== Eif2b2 Translation initiation factor eIF2B subunit beta, Rattus norvegicus ==

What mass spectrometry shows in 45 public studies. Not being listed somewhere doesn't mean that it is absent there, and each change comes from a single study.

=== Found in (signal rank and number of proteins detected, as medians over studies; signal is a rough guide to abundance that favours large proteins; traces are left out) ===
- spermatids; rank 870 of 4200 (1 study)
- prostate; rank 840 of 3900 (1 study)
- spermatocytes; rank 1000 of 4300 (1 study)
- INS-1 cells; rank 1200 of 5000 (1 study)
- PC12 cells; rank 1200 of 3600 (3 studies, 760 to 2300)
- INS-1 832/13 cells; rank 1200 of 3200 (1 study)
- primitive heart tube; rank 1900 of 7100 (1 study)
- cortical neurons; rank 1600 of 4700 (1 study)
- cultured neuronal cells; rank 1900 of 6300 (1 study)
- heart primordium; rank 2000 of 7200 (1 study)
- INS-1E cells; rank 1900 of 6300 (2 studies, 1500 to 2300)
- Sertoli cells; rank 1600 of 4400 (1 study)
- testis; rank 1600 of 3000 (4 studies, 1500 to 2500)
- thymus; rank 1800 of 3800 (1 study)
- right ventricle; rank 2200 of 5300 (1 study)
- NR8383 cells; rank 2400 of 6000 (1 study)
- ovary; rank 1500 of 2300 (1 study)
- left ventricle; rank 2300 of 5400 (1 study)
- lateral septum; rank 2000 of 3800 (1 study)
- spinal cord; rank 2500 of 5500 (4 studies, 440 to 3200)
- left atrium; rank 2500 of 5600 (1 study)
- right atrium; rank 2600 of 5700 (1 study)
- cardiomyocytes; rank 2600 of 5500 (1 study)
- RCS cells; rank 2100 of 3400 (1 study)
- R28 cells; rank 2400 of 4200 (1 study)
- kidney tubules; rank 2900 of 5900 (1 study)
- neurointermediate lobe of pituitary; rank 3200 of 7400 (2 studies, 2600 to 3900)
- astrocytes; rank 2300 of 3700 (1 study)
- heart; rank 3400 of 6500 (2 studies, 3200 to 3500)
- liver; rank 2700 of 4300 (4 studies, 2200 to 3600)
- kidney; rank 3600 of 7300 (3 studies, 3200 to 4400)
- glomerulus; rank 3400 of 6200 (1 study)
- frontal cortex; rank 3400 of 5800 (2 studies, 3300 to 3500)
- hippocampus; rank 4200 of 8500 (2 studies, 3800 to 4600)
- bone marrow mesenchymal stromal cells; rank 3900 of 7300 (1 study)

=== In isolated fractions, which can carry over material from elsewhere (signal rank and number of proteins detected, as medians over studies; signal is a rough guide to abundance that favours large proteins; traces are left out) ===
- INS-1E cells, cytoplasm; rank 1300 of 6800 (1 study)

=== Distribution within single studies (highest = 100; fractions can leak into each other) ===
- tumor cell spheroids 100, angiotumoroids 61, microvascular fragment spheroids 46
- fractions of INS-1E cells: cytoplasm 100, whole 45, membranes 22, nucleus 4

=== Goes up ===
- 3 days of differentiation vs undifferentiated myoblasts — membrane-enriched fraction of rat L6 myoblast cell line differentiated into myotubes — 1.4x (n=3)
- 7-day myotubes vs undifferentiated myoblasts — membrane-enriched fraction of rat L6 myoblast cell line differentiated into myotubes — 1.9x (n=3)

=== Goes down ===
- angiotumoroid (tumor cells plus microvascular fragments) vs tumor cell spheroid — angiotumoroids of primary rat breast tumor cells co-cultured with adipose-derived microvascular fragments in low-attachment culture vs spheroids of primary rat breast tumor cells grown in low-attachment culture — 1.6x (n=4)

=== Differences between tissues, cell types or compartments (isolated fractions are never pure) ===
- cytoplasm vs total lysate — Rattus norvegicus INS-1E cells — 1.7x higher (n=3)
- membrane fraction vs total lysate — Rattus norvegicus INS-1E cells — 2.5x lower (n=3)
- nucleus vs total lysate — Rattus norvegicus INS-1E cells — 12x lower (n=3)
- testis vs kidney — Rattus norvegicus — 2.1x higher (n=4)